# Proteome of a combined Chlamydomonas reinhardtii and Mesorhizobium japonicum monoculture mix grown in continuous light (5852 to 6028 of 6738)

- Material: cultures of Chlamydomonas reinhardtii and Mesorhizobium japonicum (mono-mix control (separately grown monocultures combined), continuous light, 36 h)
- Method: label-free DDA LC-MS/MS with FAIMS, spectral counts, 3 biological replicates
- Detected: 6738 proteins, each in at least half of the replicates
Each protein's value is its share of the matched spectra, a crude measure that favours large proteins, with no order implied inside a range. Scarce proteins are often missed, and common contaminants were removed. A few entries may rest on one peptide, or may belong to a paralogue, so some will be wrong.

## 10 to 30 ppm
id,name,matched_species
aat,Leucyl/phenylalanyl-tRNA--protein transferase,Mesorhizobium japonicum
CFAP300,Cilia- and flagella-associated protein 300,Chlamydomonas reinhardtii
CHLRE_01g004600v5,RWP-RK domain-containing protein,Chlamydomonas reinhardtii
CHLRE_01g013050v5,F-box domain-containing protein,Chlamydomonas reinhardtii
CHLRE_01g013250v5,Uncharacterized protein,Chlamydomonas reinhardtii
CHLRE_01g015750v5,NIPSNAP domain-containing protein,Chlamydomonas reinhardtii
CHLRE_01g018000v5,DNA-directed RNA polymerase subunit,Chlamydomonas reinhardtii
CHLRE_01g029100v5,Uncharacterized protein,Chlamydomonas reinhardtii
CHLRE_01g029800v5,Uncharacterized protein,Chlamydomonas reinhardtii
CHLRE_01g029850v5,non-specific serine/threonine protein kinase,Chlamydomonas reinhardtii
CHLRE_01g035500v5,Phosphatidylinositol 3-kinase,Chlamydomonas reinhardtii
CHLRE_01g038900v5,Serine aminopeptidase S33 domain-containing protein,Chlamydomonas reinhardtii
CHLRE_01g054550v5,TIR domain-containing protein,Chlamydomonas reinhardtii
CHLRE_01g055550v5,Uncharacterized protein,Chlamydomonas reinhardtii
CHLRE_02g074900v5,C2 domain-containing protein,Chlamydomonas reinhardtii
CHLRE_02g095050v5,Telomeric single stranded DNA binding POT1/Cdc13 domain-containing protein,Chlamydomonas reinhardtii
CHLRE_02g099300v5,Uncharacterized protein,Chlamydomonas reinhardtii
CHLRE_02g101100v5,DDRGK domain-containing protein 1,Chlamydomonas reinhardtii
CHLRE_02g113652v5,Uncharacterized protein,Chlamydomonas reinhardtii
CHLRE_02g145300v5,RNA polymerase II subunit A C-terminal domain phosphatase SSU72,Chlamydomonas reinhardtii
CHLRE_03g154250v5,Protein kinase domain-containing protein,Chlamydomonas reinhardtii
CHLRE_03g158200v5,Histone deacetylase domain-containing protein,Chlamydomonas reinhardtii
CHLRE_03g158550v5,Uncharacterized protein,Chlamydomonas reinhardtii
CHLRE_03g163000v5,Centrosomal protein POC5,Chlamydomonas reinhardtii
CHLRE_03g165350v5,Apple domain-containing protein,Chlamydomonas reinhardtii
CHLRE_03g165650v5,Trafficking protein particle complex subunit 2-like protein,Chlamydomonas reinhardtii
CHLRE_03g166750v5,Protein kinase domain-containing protein,Chlamydomonas reinhardtii
CHLRE_03g167101v5,Uncharacterized protein,Chlamydomonas reinhardtii
CHLRE_03g174300v5,Uncharacterized protein,Chlamydomonas reinhardtii
CHLRE_03g176930v5,HVA22-like protein,Chlamydomonas reinhardtii
CHLRE_03g177950v5,Uncharacterized protein,Chlamydomonas reinhardtii
CHLRE_03g182300v5,Phosphoglycerate mutase-like protein,Chlamydomonas reinhardtii
CHLRE_03g192450v5,Guanylate cyclase domain-containing protein,Chlamydomonas reinhardtii
CHLRE_03g205800v5,Uncharacterized protein,Chlamydomonas reinhardtii
CHLRE_04g214250v5,Argonaute-like protein,Chlamydomonas reinhardtii
CHLRE_04g214503v5,40S ribosomal protein S12,Chlamydomonas reinhardtii
CHLRE_04g215950v5,Uncharacterized protein,Chlamydomonas reinhardtii
CHLRE_04g217946v5,8-oxo-dGTP diphosphatase,Chlamydomonas reinhardtii
CHLRE_04g222500v5,Uncharacterized protein,Chlamydomonas reinhardtii
CHLRE_04g231614v5,Disease resistance R13L4/SHOC-2-like LRR domain-containing protein,Chlamydomonas reinhardtii
CHLRE_05g234500v5,Uncharacterized protein,Chlamydomonas reinhardtii
CHLRE_05g234645v5,Cation/H+ exchanger transmembrane domain-containing protein,Chlamydomonas reinhardtii
CHLRE_06g258400v5,Uncharacterized protein,Chlamydomonas reinhardtii
CHLRE_06g265550v5,Uncharacterized protein,Chlamydomonas reinhardtii
CHLRE_06g272000v5,Vacuole membrane protein,Chlamydomonas reinhardtii
CHLRE_06g278144v5,PsbP C-terminal domain-containing protein,Chlamydomonas reinhardtii
CHLRE_06g278178v5,Uncharacterized protein,Chlamydomonas reinhardtii
CHLRE_06g280500v5,protein-serine/threonine phosphatase,Chlamydomonas reinhardtii
CHLRE_06g282600v5,Uncharacterized protein,Chlamydomonas reinhardtii
CHLRE_06g283250v5,Uncharacterized protein,Chlamydomonas reinhardtii
CHLRE_06g284450v5,FCP1 homology domain-containing protein,Chlamydomonas reinhardtii
CHLRE_06g286350v5,Methyltransferase type 11 domain-containing protein,Chlamydomonas reinhardtii
CHLRE_06g296150v5,ATP-dependent DNA helicase,Chlamydomonas reinhardtii
CHLRE_06g297200v5,Flagellar associated protein,Chlamydomonas reinhardtii
CHLRE_06g297600v5,Flavin reductase like domain-containing protein,Chlamydomonas reinhardtii
CHLRE_07g314950v5,DNA-directed RNA polymerase III subunit RPC6,Chlamydomonas reinhardtii
CHLRE_07g325730v5,Uncharacterized protein,Chlamydomonas reinhardtii
CHLRE_07g325761v5,"ABC transporter, multidrug resistance associated protein",Chlamydomonas reinhardtii
CHLRE_07g328350v5,MORN repeat-containing protein 3,Chlamydomonas reinhardtii
CHLRE_07g333350v5,Uncharacterized protein,Chlamydomonas reinhardtii
CHLRE_07g340650v5,ER membrane protein complex subunit 7 beta-sandwich domain-containing protein,Chlamydomonas reinhardtii
CHLRE_07g345400v5,Cilia- and flagella-associated protein 70,Chlamydomonas reinhardtii
CHLRE_07g355600v5,Thioredoxin reductase,Chlamydomonas reinhardtii
CHLRE_08g361650v5,O-fucosyltransferase family protein,Chlamydomonas reinhardtii
CHLRE_08g362200v5,Uncharacterized protein,Chlamydomonas reinhardtii
CHLRE_08g364850v5,Uncharacterized protein,Chlamydomonas reinhardtii
CHLRE_08g371052v5,non-specific serine/threonine protein kinase,Chlamydomonas reinhardtii
CHLRE_09g389950v5,Cas1p 10 TM acyl transferase domain-containing protein,Chlamydomonas reinhardtii
CHLRE_09g392542v5,Histone methyltransferase,Chlamydomonas reinhardtii
CHLRE_09g392616v5,Protein BIG1,Chlamydomonas reinhardtii
CHLRE_09g394843v5,C3HC-type domain-containing protein,Chlamydomonas reinhardtii
CHLRE_09g396401v5,uroporphyrinogen-III C-methyltransferase,Chlamydomonas reinhardtii
CHLRE_09g397327v5,Uncharacterized protein,Chlamydomonas reinhardtii
CHLRE_09g397400v5,Protochlorophyllide reductase,Chlamydomonas reinhardtii
CHLRE_09g399067v5,Uncharacterized protein,Chlamydomonas reinhardtii
CHLRE_09g399738v5,Uncharacterized protein,Chlamydomonas reinhardtii
CHLRE_09g401022v5,UDP-glucose 4-epimerase,Chlamydomonas reinhardtii
CHLRE_09g407801v5,Protein kinase domain-containing protein,Chlamydomonas reinhardtii
CHLRE_09g415200v5,MI domain-containing protein,Chlamydomonas reinhardtii
CHLRE_09g416100v5,J domain-containing protein,Chlamydomonas reinhardtii
CHLRE_10g420150v5,RAP domain-containing protein,Chlamydomonas reinhardtii
CHLRE_10g422050v5,RING-type domain-containing protein,Chlamydomonas reinhardtii
CHLRE_10g424650v5,Uncharacterized protein,Chlamydomonas reinhardtii
CHLRE_10g431800v5,Arylsulfatase,Chlamydomonas reinhardtii
CHLRE_10g432750v5,Uncharacterized protein,Chlamydomonas reinhardtii
CHLRE_10g435350v5,Uncharacterized protein,Chlamydomonas reinhardtii
CHLRE_10g440850v5,Glutathione peroxidase,Chlamydomonas reinhardtii
CHLRE_10g444650v5,Uncharacterized protein,Chlamydomonas reinhardtii
CHLRE_10g445650v5,Structural maintenance of chromosomes protein,Chlamydomonas reinhardtii
CHLRE_10g449050v5,"Alpha-(1,6)-fucosyltransferase N- and catalytic domain-containing protein",Chlamydomonas reinhardtii
CHLRE_10g450200v5,Uncharacterized protein,Chlamydomonas reinhardtii
CHLRE_10g455451v5,Uncharacterized protein,Chlamydomonas reinhardtii
CHLRE_12g485900v5,Uncharacterized protein,Chlamydomonas reinhardtii
CHLRE_12g496350v5,SSD domain-containing protein,Chlamydomonas reinhardtii
CHLRE_12g501150v5,Flagellar associated protein,Chlamydomonas reinhardtii
CHLRE_12g502750v5,Prefoldin subunit 6,Chlamydomonas reinhardtii
CHLRE_12g510550v5,Uncharacterized protein,Chlamydomonas reinhardtii
CHLRE_12g515901v5,Uncharacterized protein,Chlamydomonas reinhardtii
CHLRE_12g538900v5,Uncharacterized protein,Chlamydomonas reinhardtii
CHLRE_12g552600v5,Methyltransferase FkbM domain-containing protein,Chlamydomonas reinhardtii
CHLRE_13g562250v5,Uncharacterized protein,Chlamydomonas reinhardtii
CHLRE_13g569250v5,Uncharacterized protein,Chlamydomonas reinhardtii
CHLRE_13g570400v5,ARMET C-terminal domain-containing protein,Chlamydomonas reinhardtii
CHLRE_13g571000v5,Uncharacterized protein,Chlamydomonas reinhardtii
CHLRE_13g580550v5,Uncharacterized protein,Chlamydomonas reinhardtii
CHLRE_13g586250v5,Dephospho-CoA kinase,Chlamydomonas reinhardtii
CHLRE_13g592350v5,Uncharacterized protein,Chlamydomonas reinhardtii
CHLRE_14g613250v5,Uncharacterized protein,Chlamydomonas reinhardtii
CHLRE_14g614750v5,N-acetyltransferase domain-containing protein,Chlamydomonas reinhardtii
CHLRE_14g631250v5,Uncharacterized protein,Chlamydomonas reinhardtii
CHLRE_14g632300v5,Histone deacetylase domain-containing protein,Chlamydomonas reinhardtii
CHLRE_16g653150v5,Transglutaminase-like domain-containing protein,Chlamydomonas reinhardtii
CHLRE_16g656050v5,Uncharacterized protein,Chlamydomonas reinhardtii
CHLRE_16g658600v5,Kinetochore protein SPC25,Chlamydomonas reinhardtii
CHLRE_16g662951v5,Heterokaryon incompatibility domain-containing protein,Chlamydomonas reinhardtii
CHLRE_16g664400v5,Profilin,Chlamydomonas reinhardtii
CHLRE_16g671600v5,SET domain-containing protein,Chlamydomonas reinhardtii
CHLRE_16g675861v5,Small ubiquitin-related modifier,Chlamydomonas reinhardtii
CHLRE_16g678100v5,Vacuolar protein sorting-associated protein 28 homolog,Chlamydomonas reinhardtii
CHLRE_16g694703v5,Peptidase S26 domain-containing protein,Chlamydomonas reinhardtii
CHLRE_17g708350v5,Uncharacterized protein,Chlamydomonas reinhardtii
CHLRE_17g712400v5,Uncharacterized protein,Chlamydomonas reinhardtii
CHLRE_17g714550v5,Histone H2B,Chlamydomonas reinhardtii
CHLRE_17g714800v5,Hydroxyproline-rich cell wall protein,Chlamydomonas reinhardtii
CHLRE_17g717150v5,Cilia- and flagella-associated protein 263,Chlamydomonas reinhardtii
CHLRE_17g723900v5,Uncharacterized protein,Chlamydomonas reinhardtii
CHLRE_17g737200v5,Uncharacterized protein,Chlamydomonas reinhardtii
CHLRE_17g738500v5,HAUS augmin-like complex subunit 6 N-terminal domain-containing protein,Chlamydomonas reinhardtii
CHLRE_17g740850v5,Uncharacterized protein,Chlamydomonas reinhardtii
CHLRE_18g748447v5,NIF system FeS cluster assembly NifU C-terminal domain-containing protein,Chlamydomonas reinhardtii
CHLRE_18g749947v5,EFHB C-terminal EF-hand domain-containing protein,Chlamydomonas reinhardtii
hemH,Ferrochelatase,Mesorhizobium japonicum
moaC,Cyclic pyranopterin monophosphate synthase,Mesorhizobium japonicum
msl4696,UPF0339 protein Msl4696,Mesorhizobium japonicum
rlmN,Dual-specificity RNA methyltransferase RlmN,Mesorhizobium japonicum
RSP6,Flagellar radial spoke protein 6,Chlamydomonas reinhardtii
ruvA,Holliday junction branch migration complex subunit RuvA,Mesorhizobium japonicum
tmk,Thymidylate kinase,Mesorhizobium japonicum
WP_010909268.1,O-methyltransferase,Mesorhizobium japonicum
WP_010909339.1,type II toxin-antitoxin system RatA family toxin,Mesorhizobium japonicum
WP_010909401.1,hypothetical protein,Mesorhizobium japonicum
WP_010909434.1,ABC transporter ATP-binding protein,Mesorhizobium japonicum
WP_010909824.1,Gfo/Idh/MocA family oxidoreductase,Mesorhizobium japonicum
WP_010909849.1,type I secretion system permease/ATPase,Mesorhizobium japonicum
WP_010909890.1,twin-arginine translocase subunit TatC,Mesorhizobium japonicum
WP_010909987.1,3-hydroxyisobutyrate dehydrogenase,Mesorhizobium japonicum
WP_010910039.1,sarcosine oxidase subunit beta,Mesorhizobium japonicum
WP_010910435.1,PAS domain S-box protein,Mesorhizobium japonicum
WP_010910841.1,type VI secretion system ATPase TssH,Mesorhizobium japonicum
WP_010911046.1,mandelate racemase/muconate lactonizing enzyme family protein,Mesorhizobium japonicum
WP_010912397.1,ACT domain-containing protein,Mesorhizobium japonicum
WP_010912806.1,mannitol dehydrogenase family protein,Mesorhizobium japonicum
WP_010912808.1,ABC transporter ATP-binding protein,Mesorhizobium japonicum
WP_010912812.1,transcriptional regulator GcvA,Mesorhizobium japonicum
WP_010912981.1,guanine deaminase,Mesorhizobium japonicum
WP_010913091.1,glycosyltransferase,Mesorhizobium japonicum
WP_010913098.1,NADPH-dependent F420 reductase,Mesorhizobium japonicum
WP_010913110.1,dihydroxyacetone kinase subunit DhaK,Mesorhizobium japonicum
WP_010913304.1,tRNA (adenosine(37)-N6)-threonylcarbamoyltransferase complex dimerization subunit type 1 TsaB,Mesorhizobium japonicum
WP_010913912.1,carboxylating nicotinate-nucleotide diphosphorylase,Mesorhizobium japonicum
WP_010914449.1,type II toxin-antitoxin system HipA family toxin,Mesorhizobium japonicum
WP_010914583.1,glucose 1-dehydrogenase,Mesorhizobium japonicum
WP_010914726.1,dihydroxyacetone kinase subunit DhaL,Mesorhizobium japonicum
WP_010915344.1,metallophosphoesterase,Mesorhizobium japonicum
WP_010915538.1,DUF58 domain-containing protein,Mesorhizobium japonicum
WP_032930320.1,"tryptophan 2,3-dioxygenase",Mesorhizobium japonicum
WP_044548169.1,formyl transferase,Mesorhizobium japonicum
WP_044548507.1,RidA family protein,Mesorhizobium japonicum
WP_044549298.1,SDR family oxidoreductase,Mesorhizobium japonicum
WP_044550152.1,acid phosphatase,Mesorhizobium japonicum
WP_044550254.1,GntR family transcriptional regulator,Mesorhizobium japonicum
WP_044551124.1,DJ-1/PfpI family protein,Mesorhizobium japonicum
WP_044551150.1,acyl-[ACP]--phospholipid O-acyltransferase,Mesorhizobium japonicum
WP_193364016.1,DUF1036 domain-containing protein,Mesorhizobium japonicum
WP_244420606.1,PLP-dependent aminotransferase family protein,Mesorhizobium japonicum
WP_244420825.1,3-deoxy-7-phosphoheptulonate synthase,Mesorhizobium japonicum
WP_244420842.1,ATP-binding protein,Mesorhizobium japonicum